## Canis lupus IPO5, Importin 5

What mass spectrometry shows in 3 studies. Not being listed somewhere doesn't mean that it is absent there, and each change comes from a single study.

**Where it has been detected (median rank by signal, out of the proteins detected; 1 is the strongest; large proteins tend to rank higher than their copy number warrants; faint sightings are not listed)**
endothelial colony-forming cells	no. 750 of 7200 (1 study)
mammary tumor	no. 760 of 2000 (1 study)
MDCK cells (Canis lupus familiaris with Influenza A virus)	no. 660 of 1300 (1 study)
SI-6 cells (Canis lupus familiaris with Influenza A virus)	no. 750 of 1300 (1 study)